# ETS1 Protein C-ets-1 in Homo sapiens

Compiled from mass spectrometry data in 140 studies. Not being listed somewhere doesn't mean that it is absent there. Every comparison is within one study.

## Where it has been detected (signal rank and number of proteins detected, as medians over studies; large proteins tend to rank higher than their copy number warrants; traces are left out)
  soleus muscle | no. 630 of 5800 (1 study)
  CD4+CCR6+ T cells | no. 1300 of 5000 (1 study)
  CD4+ CAR-T cells | no. 1300 of 5100 (1 study)
  CD8+ CAR-T cells | no. 1500 of 6400 (1 study)
  naive T cells | no. 1500 of 5400 (1 study)
  thymus | no. 1300 of 3100 (1 study)
  memory T cells | no. 1800 of 5500 (1 study)
  HFFF-TERT fibroblasts (Homo sapiens with human cytomegalovirus) | no. 1900 of 5800 (1 study)
  T-ALL cells | no. 2100 of 7500 (1 study)
  Jurkat cells | no. 2100 of 6200 (17 studies, middle half 1700 to 2700)
  OVCAR-8 cells | no. 2200 of 6600 (1 study)
  LM2 cells | no. 2600 of 7400 (1 study)
  T cells | no. 2100 of 4800 (4 studies, 1500 to 3100)
  induced regulatory T cells | no. 2100 of 3500 (1 study)
  activated CD4+ T cells | no. 2100 of 3400 (1 study)
  K029A cells | no. 3000 of 6300 (1 study)
  Ramos cells | no. 2800 of 5500 (4 studies, 2400 to 3400)
  peripheral blood mononuclear cells | no. 3000 of 6100 (4 studies, 2400 to 3200)
  Burkitt lymphoma tumor | no. 2700 of 4900 (1 study)
  HK-2 cells (Homo sapiens with Severe acute respiratory syndrome coronavirus 2) | no. 2700 of 4300 (1 study)
  TIG-3 cells | no. 3400 of 6700 (1 study)
  lymphoma cell lines | no. 4000 of 9100 (1 study)
  OCI-Ly1 cells | no. 3700 of 7900 (1 study)
  UM-UC-3 cells | no. 3000 of 5200 (1 study)
  giant cell tumor of bone cells | no. 3600 of 7000 (1 study)
  SH-SY5Y cells | no. 3900 of 8600 (2 studies, 3200 to 4700)
  MEL202 R625G-DEG cells | no. 3900 of 7900 (1 study)
  HT-1080 cells | no. 4000 of 8500 (2 studies, 3300 to 4800)
  CD4+ T cells | no. 3900 of 7700 (2 studies, 3100 to 4700)
  U937 cells | no. 3500 of 6400 (1 study)
  A1847 cells | no. 3000 of 4400 (1 study)
  HUVEC-CS cells | no. 3500 of 5900 (1 study)
  osteosarcoma cells | no. 3800 of 7100 (1 study)
  PANC-1 cells | no. 3500 of 5900 (1 study)
  HCT116 cells | no. 4600 of 9600 (2 studies, 1600 to 7500)
  RKO cells | no. 3600 of 5900 (1 study)
  A375 cells | no. 3700 of 6100 (1 study)
  tonsil | no. 3400 of 5000 (1 study)
  MDA-MB-231 cells | no. 4000 of 7100 (8 studies, middle half 3500 to 4500)
  LX-2 cells | no. 4100 of 7300 (2 studies)
  PC-3 cells | no. 4200 of 7700 (2 studies, 3200 to 5300)
  HaCaT cells | no. 4000 of 6600 (1 study)
  OV231 cells | no. 4200 of 7200 (1 study)
  SK-MEL-147 cells | no. 4400 of 8000 (1 study)
  HPAC cells | no. 3900 of 6100 (1 study)
  MOLT-4 cells | no. 3900 of 6100 (1 study)
  RC-K8 cells | no. 4500 of 7800 (1 study)
  BLM cells | no. 4400 of 7700 (1 study)
  HMC3 cells | no. 4600 of 8200 (1 study)
  KCNR cells | no. 4700 of 8700 (1 study)
  NALM-6 cells | no. 4600 of 8100 (1 study)
  LPS141 cells | no. 4600 of 8200 (1 study)
  EBC-1 cells | no. 4300 of 7100 (1 study)
  U2OS cells | no. 4600 of 8100 (2 studies, 3900 to 5400)
  renal proximal tubular epithelial cells | no. 4500 of 7500 (1 study)
  SD-1 cells | no. 3900 of 5700 (1 study)
  OVCAR-3 cells | no. 4500 of 7300 (1 study)
  renal proximal tubular epithelial cells (Homo sapiens with BK polyomavirus) | no. 4500 of 7500 (1 study)
  fibroblasts (Homo sapiens with Human betaherpesvirus 5) | no. 4500 of 6900 (1 study)
  bone marrow mesenchymal stem cells | no. 4500 of 7100 (1 study)
  1BR3-hTERT cells | no. 4700 of 7400 (1 study)
  fibroblasts | no. 4800 of 7600 (1 study)
  urothelial cells (Homo sapiens with BK polyomavirus) | no. 4700 of 7500 (1 study)
  kidney tubular epithelial cells | no. 5300 of 9200 (1 study)
  U1 cells (Homo sapiens with Human immunodeficiency virus 1) | no. 4400 of 6400 (1 study)
  urothelial cells | no. 4800 of 7500 (1 study)
  BT-549 cells | no. 4800 of 7500 (1 study)
  SU.86.86 cells | no. 4900 of 7900 (1 study)
  1321N1 cells | no. 5900 of 11000 (1 study)
  lentoid bodies | no. 5400 of 8700 (1 study)
  placenta barrier model | no. 4900 of 7000 (1 study)
  SNU-C5 cells (Homo sapiens with Escherichia coli) | no. 5600 of 9100 (1 study)
  MM.1S cells | no. 5400 of 8300 (1 study)
  SNU-C5 cells | no. 5300 of 8000 (1 study)
  SK-N-BE(2) cells | no. 5200 of 7600 (1 study)
  SEM cells | no. 5500 of 8100 (1 study)
  HMy2.C1R cells | no. 5400 of 7700 (1 study)
  ARPE-19 cells | no. 5600 of 8300 (1 study)
  SK-MEL-28 cells | no. 6500 of 11000 (1 study)
  LS180 cells | no. 6600 of 11000 (1 study)
  Huh7 cells | no. 7000 of 11000 (1 study)

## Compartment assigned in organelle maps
  nucleus | NCI-H1975 cells, NCI-H2009 cells

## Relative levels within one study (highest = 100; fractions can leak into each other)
  urinary tract cancer cells 100, pleura cancer cell lines 77, kidney cancer cell lines 67, haematopoietic and lymphoid cancer cell lines 64, down to autonomic ganglia cancer cell lines 18
  HCC1569 cells 100, BT-549 cells 62, HCC1937 cells 52, HCC70 cells 30, down to LCC2 cells 12
  SUM149PT cells 100, HCC1143 cells 93, HCC38 cells 54, BT-20 cells 42, down to T47D cells 16
  MDA-MB-231 cells 100, BT-549 cells 78, HCC2157 cells 49, MDA-MB-468 cells 46, down to MDA-MB-453 cells 24
  SK-MEL-3 cells 100, G-361 cells 28, RPMI-7951 cells 24, SH-4 cells 19, down to A375 cells 15
  CCRF-CEM cells 100, BE-13 cells 87, COG-LL-332h cells 86, PF-382 cells 77, down to NALM-6 cells 15
  Jurkat cells 100, CAL-33 cells 15, SK-N-AS cells 5, HEK293T cells 2
  Jurkat cells 100, SK-MEL-147 cells 39, BLM cells 37, LPS141 cells 37, down to NCI-H1975 cells 11
  PH5CM-LTb1 cells 100, PH5CH-LTm cells 77, HLE cells 64, PH5CH cells 62, down to Huh-6 cells 1

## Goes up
  EBV infection (2 days) vs uninfected [primary B cells isolated from human peripheral blood and cultured]: 1.3× (n=3)
  24 h after induction vs uninduced, both DMSO vehicle [chromatin fraction of human BLaER1 cells]: 3× (n=3)
  covalent PIN1 inhibitor CL41 vs DMSO [cultured human cells]: 1.6× (n=2)
  covalent PIN1 inhibitor CL71 vs DMSO [cultured human cells]: 1.4× (n=2)
  Sendai virus (8 h) vs uninfected [human fibroblast cells]: 1.4× (n=2)
  auxin-induced UPF1 depletion (24 h) vs DMSO [human HCT116 cells with auxin-inducible degron-tagged UPF1]: 1.5× (n=4)
  vaccinia virus 4 h vs 18 h mock [human HFFF-TERT fibroblasts]: 1.5× (n=3)
  MG132 (from 2 h after infection) vs no MG132, in vaccinia virus infection at 12 h [human HFFF-TERT fibroblasts]: 2.7× (n=3)
  NCGC-6782 (1 µM, 24 h) vs DMSO [human HT-1080 cells]: 2.6× (n=4)
  PHD2 and GSTP1 double knockout vs control [human HT29 colorectal cancer cells]: 2.6× (n=3)
  6 h (S phase) vs 0 h after release from palbociclib arrest [human hTERT-RPE-1 cells synchronised with palbociclib]: 1.5× (n=2)
  10 h (G2) vs 0 h after release from palbociclib arrest [human hTERT-RPE-1 cells synchronised with palbociclib]: 1.4× (n=2)
  15 h (M/early G1) vs 0 h after release from palbociclib arrest [human hTERT-RPE-1 cells synchronised with palbociclib]: 1.5× (n=2)
  8 uM Bortezomib (4 h) vs untreated, proliferative cells [human IMR90 lung fibroblasts]: 2.2× (n=4)
  8 uM Bortezomib (4 h) vs untreated, senescent cells [human IMR90 lung fibroblasts]: 2.1× (n=4)
  WEHI-092 (10 µM, 24 h) vs DMSO [human MDA-MB-231 breast cancer cells]: 1.6× (n=5)
  WEHI-092 (24 h) vs DMSO [human MDA-MB-231 breast cancer cells]: 1.6× (n=5)
  compound T (48 h) vs DMSO [human NCI-H660 cells]: 2.1× (n=3)
  PRLX-93936 (500 nM, 6 h) vs DMSO [human PANC-1 pancreatic cancer cells]: 1.8× (n=2)
  PRLX-93936 (500 nM, 10 h) vs DMSO [human PANC-1 pancreatic cancer cells]: 1.9× (n=3)
  12 h after enzymatic dissociation vs undissociated monolayer [human induced pluripotent stem cell-derived retinal pigment epithelium monolayers]: 1.9× (n=3)
  prostratin vs untreated [human U1 promonocytic cells latently infected with HIV-1]: 1.4× (n=3)

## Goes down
  6 Gy irradiation (48 h) vs untreated, in PBRM1 knockout cells [human 1BR3-hTERT immortalized fibroblasts]: 2.5× (n=2)
  22Rv1 prostate cancer cells vs benign RWPE-1 cells, both in MEM [human 22Rv1 prostate cancer cells vs human RWPE-1 benign prostate epithelial cells]: quantified only in RWPE-1 MEM (n=3)
  ITM2B knockdown vs control [migrasomes purified from human 786-O renal carcinoma cells]: 1.5× (n=3)
  FBL knockdown vs scrambled control, 48 h [cultured human cells]: 1.3× (n=3)
  LIN28B siRNA vs non-targeting control siRNA [human Daoy medulloblastoma cells]: 2.2× (n=3)
  gefitinib-resistant HCC827/GR vs parental HCC827 [human HCC827 lung adenocarcinoma cells]: 5.6× (n=3)
  RSL3 vs vehicle (DMSO) [human HT-1080 fibrosarcoma cells]: 1.3× (n=3)
  replicative senescent vs proliferative, both ATP-supplemented [NP-40-insoluble fraction of human IMR90 lung fibroblasts]: 3.6× (n=4)
  replicative senescent vs proliferative [NP-40-soluble fraction of human IMR90 lung fibroblasts]: 1.6× (n=4)
  replicative senescent vs proliferative, both ATP-supplemented [NP-40-soluble fraction of human IMR90 lung fibroblasts]: 2.4× (n=4)
  Inflachromene (5 days) vs untreated [proliferative early-passage human IMR90 lung fibroblasts]: 3.1× (n=3)
  DMAG-17 (3 days) vs untreated [proliferative early-passage human IMR90 lung fibroblasts]: 2.8× (n=3)
  serum starvation (0.01% FBS, 1 day) vs complete medium [proliferative early-passage human IMR90 lung fibroblasts]: 3.5× (n=3)
  hydrogen peroxide (2 h, lysed 24 h later) vs untreated [proliferative early-passage human IMR90 lung fibroblasts]: 1.9× (n=3)
  replicative senescent vs proliferative cells [human IMR90 lung fibroblasts]: 1.7× (n=4)
  replicative senescence vs proliferative cells [human IMR90 lung fibroblasts]: 1.8× (n=4)
  day 1 vs day 0 of neuronal differentiation [H9 human embryonic stem cells differentiating into induced neurons by NGN2 induction]: 1.7× (n=2)
  day 2 vs day 0 of neuronal differentiation [H9 human embryonic stem cells differentiating into induced neurons by NGN2 induction]: 1.7× (n=2)
  day 4 vs day 0 of neuronal differentiation [H9 human embryonic stem cells differentiating into induced neurons by NGN2 induction]: 2.3× (n=2)
  day 6 vs day 0 of neuronal differentiation [H9 human embryonic stem cells differentiating into induced neurons by NGN2 induction]: 1.7× (n=2); this study has 3 more such comparisons
  iPSC 201B7 vs parental dermal fibroblasts [human induced pluripotent stem cells 201B7 vs human dermal fibroblasts HDF1388 in culture]: quantified only in Fibroblasts (n=3)
  pitavastatin (24 h) vs DMSO, in LacZ-expressing cells [chronically BRAF-inhibitor adapted human K029A melanoma cells]: 1.6× (n=3)
  CD44 siRNA knockdown vs control [human MDA-MB-231 breast cancer cells]: 1.3× (n=3)
  palbociclib (7 days) vs DMSO, in serum-containing medium [human MDA-MB-231 breast cancer cells]: 1.5× (n=2)
  palbociclib (7 days) vs DMSO, serum-free medium for the last 24 h [human MDA-MB-231 breast cancer cells]: 1.5× (n=3)
  radioresistant vs parental (radiosensitive) [human MDA-MB-231 triple-negative breast cancer cells]: 1.7× (n=3)
  pomalidomide (24 h) vs DMSO [human MM.1S multiple myeloma cells]: 1.9× (n=2)
  YKL-06-102 (24 h) vs DMSO [human MM.1S multiple myeloma cells]: 2× (n=2)
  E14 (1 µM, 18 h) vs DMSO [human MM.1S multiple myeloma cells]: 4.4× (n=4)
  DOT1L inhibitor plus EZH2 inhibitor vs DMSO [human OCI-Ly18 diffuse large B cell lymphoma cells]: 1.5× (n=4)
  doxycycline-induced CDS2 knockout vs DMSO vehicle [human OMM2.5 uveal melanoma cells expressing Cas9 with a doxycycline-inducible CDS2 sgRNA]: 1.5× (n=3)
  5 uM brequinar (24 h) vs DMSO [human PaTu-8902 pancreatic cancer cells]: 3.3× (n=3)
  5 uM brequinar (24 h) vs DMSO [human PaTu-8988T pancreatic cancer cells]: 2.7× (n=3)
  BCH-HSP-C01 vs DMSO vehicle, in AP4B1 knockout cells [retinoic acid-differentiated human SH-SY5Y neuroblastoma cells]: quantified only in KO DMSO (n=6)
  differentiation for 10 days vs undifferentiated, wild type [human SH-SY5Y neuroblastoma cells]: 4.6× (n=3)
  CDS2 knockout vs control sgRNA [human SK-MEL-2 melanoma cells]: 2× (n=4)
  chronic vs acute stimulation at day 8 [in vitro stimulated primary human T cells]: 2.7× (n=3)
  MVA infection (4 h) vs mock-infected (4 h) [PMA-differentiated human THP-1 macrophages]: 2.1× (n=2)
  MVA infection (12 h) vs mock-infected (12 h) [PMA-differentiated human THP-1 macrophages]: 2.2× (n=2)
  MVA infection with cytosine arabinoside (12 h) vs mock-infected (12 h) [PMA-differentiated human THP-1 macrophages]: 2× (n=2)

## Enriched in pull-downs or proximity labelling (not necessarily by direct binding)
  TurboID-HMGB2 pull-down vs nuclear-localized TurboID control [streptavidin pull-downs of biotinylated proteins from human A375 melanoma cells expressing TurboID-HMGB2 vs streptavidin pull-downs of biotinylated proteins from human A375 melanoma cells expressing nuclear-localized TurboID]: 3.2× (n=3)
  MYB ChIP vs IgG ChIP, both DMSO-treated [ChIP pull-downs of crosslinked chromatin from human Jurkat cells]: 3.1× (n=4)
  MYB ChIP vs IgG ChIP, both dTAG-treated [ChIP pull-downs of crosslinked chromatin from human Jurkat cells]: 4.2× (n=4)
  C/EBPα p42-BirA vs BirA alone [neutravidin pull-downs of biotinylated proteins from human NB4 cells expressing BirA ligase]: 5.7× (n=8)
  C/EBPα p30-BirA vs BirA alone [neutravidin pull-downs of biotinylated proteins from human NB4 cells expressing BirA ligase]: 2.5× (n=4)
  myc-BirA*-TLE3 proximity labelling vs myc-BirA* alone [streptavidin pull-downs from human U2OS cells expressing myc-BirA* constructs]: quantified only in TLE3 bait (n=2)

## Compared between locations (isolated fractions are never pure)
  HepG2 cells vs PH5CH hepatocytes [Homo sapiens]: quantified only in PH5CH (n=3)

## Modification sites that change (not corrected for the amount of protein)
  K245 acetylation (P14921): MS-275 (3 µM, 24 h) vs untreated [human HAP1 cells]: 1.7× higher (n=3)
  K245 acetylation (P14921): catalytically inactive HDAC2 transgene vs wild type [human HAP1 cells]: 1.8× higher (n=3)
  K245 acetylation (P14921): HDAC2 knockout with catalytically inactive HDAC2 vs wild type [human HAP1 cells]: 2.2× higher (n=3)
  K245 acetylation (P14921): HDAC3 knockout with catalytically inactive HDAC3 vs wild type [human HAP1 cells]: 2.1× higher (n=3)
  S251 phosphorylation (P14921): 30 min anti-IgM stimulation vs unstimulated, both with DMSO solvent [human BL-2 Burkitt lymphoma cells]: 3.3× lower (n=2)
  S254 phosphorylation (P14921): brigatinib (2.5 µM, 24 h) vs untreated [human OVCAR-8 ovarian cancer cells]: 2.7× lower (n=3)
  S257 phosphorylation (P14921): 30 min anti-IgM stimulation vs unstimulated, both with DMSO solvent [human BL-2 Burkitt lymphoma cells]: 2.5× lower (n=2)
  S257 phosphorylation (P14921): brigatinib (2.5 µM, 24 h) vs untreated [human OVCAR-8 ovarian cancer cells]: 2.6× lower (n=3)
  S267 phosphorylation (P14921): kinase-dead DYRK1A(K188R)-SFB vs wild-type DYRK1A-SFB overexpression [human RPE-1 retinal pigment epithelial cells]: 1.6× higher (n=4)
  S273 phosphorylation (P14921): 30 min anti-IgM stimulation vs unstimulated, both with DMSO solvent [human BL-2 Burkitt lymphoma cells]: 1.7× lower (n=2)
  S282 phosphorylation (P14921): hypoxia and glucose deprivation vs normoxia and glucose-replete [human 5637 bladder cancer cells]: 2.8× higher (n=3)
  S282 phosphorylation (P14921): 30 min anti-IgM stimulation vs unstimulated, both with DMSO solvent [human BL-2 Burkitt lymphoma cells]: 1.5× lower (n=2)
  S282 phosphorylation (P14921): activation for 6 h vs unstimulated [human Jurkat T cells]: 1.9× lower (n=3)
  S282 phosphorylation (P14921): DYRK1B-SFB overexpression (doxycycline, 36 h) vs DYRK1B control line [human RPE1 epithelial cells]: 1.5× higher (n=2)
  S282 phosphorylation (P14921): 2 µM rosiglitazone vs solvent control [differentiated human SGBS adipocytes at day 12]: quantified only in solvent (n=4)
  S285 phosphorylation (P14921): 30 min anti-IgM stimulation vs unstimulated, both with DMSO solvent [human BL-2 Burkitt lymphoma cells]: 1.6× lower (n=2)
  S285 phosphorylation (P14921): DYRK1A(WT)-SFB overexpression vs parental [human RPE-1 retinal pigment epithelial cells]: 1.8× lower (n=4)
  S288 phosphorylation (P14921): brigatinib (2.5 µM, 24 h) vs untreated [human OVCAR-8 ovarian cancer cells]: 3.6× lower (n=3)
  T232 phosphorylation (P14921): 30 min anti-IgM stimulation vs unstimulated, both with DMSO solvent [human BL-2 Burkitt lymphoma cells]: 1.5× higher (n=2)
  T232 phosphorylation (P14921): 10% serum (10 min) vs untreated [human HaCaT cells]: 3.7× higher (n=4)
  T38 phosphorylation (P14921): 30 min anti-IgM stimulation vs unstimulated, both with DMSO solvent [human BL-2 Burkitt lymphoma cells]: 4× higher (n=2)
  T38 phosphorylation (P14921): 10% serum (10 min) vs untreated [human HaCaT cells]: 14× higher (n=4)
  T38 phosphorylation (P14921): 10% serum (10 min) vs untreated [human ML-1 cells]: 2.4× higher (n=4)
  T38 phosphorylation (P14921): brigatinib (2.5 µM, 1 h) vs untreated [human OVCAR-8 ovarian cancer cells]: 2.2× lower (n=3)
  T38 phosphorylation (P14921): brigatinib (2.5 µM, 24 h) vs untreated [human OVCAR-8 ovarian cancer cells]: 2.6× lower (n=3)
  T38 phosphorylation (P14921): trametinib (1 µM, 2 h) vs DMSO [human WM239a melanoma cells stably expressing BRAF V600E]: 20× lower (n=4)
  T38 phosphorylation (P14921): 100 nM trametinib (2 h) vs DMSO [human WM239a melanoma cells stably transfected with empty vector]: 23× lower (n=4)
  Y205 phosphotyrosine (P14921): BTK L528W vs wild-type BTK, both DMSO-treated [human TMD8 lymphoma cells expressing BTK]: 1.8× higher (n=2)
  Y205 phosphotyrosine (P14921): pirtobrutinib vs DMSO in wild-type BTK cells [human TMD8 lymphoma cells expressing BTK]: 2× higher (n=2)